SAUSA300_2159 (Aldo/keto reductase family protein) in Staphylococcus aureus

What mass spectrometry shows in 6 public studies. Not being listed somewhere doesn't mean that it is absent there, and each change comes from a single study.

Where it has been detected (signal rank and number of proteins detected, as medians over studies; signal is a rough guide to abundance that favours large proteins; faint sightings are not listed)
cultured cells; #1000 of 1700 (4 studies, 700 to 1100)

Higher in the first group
Stk1 (pknB) disruption vs control sdrE disruption — Staphylococcus aureus USA300 JE2 transposon mutants grown overnight in Todd Hewitt broth — 2.4-fold (n=4)
16 h vs 3 h of growth — cells of Staphylococcus aureus USA300 LAC grown in TSB — 1.7-fold (n=4)
cefazolin (16 µg/mL) vs untreated — Staphylococcus aureus USA300 JE2 cultures in BHI broth — 2.4-fold (n=3)
growth on bovine serum vs growth on BHI — Staphylococcus aureus JE2 (MRSA) cultures grown on agar — 6.4-fold (n=5)
growth in milk vs growth on BHI — Staphylococcus aureus JE2 (MRSA) cultures grown on agar — 3.6-fold (n=5)

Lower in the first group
growth in milk vs growth on bovine serum — Staphylococcus aureus JE2 (MRSA) cultures grown on agar — 1.6-fold (n=5)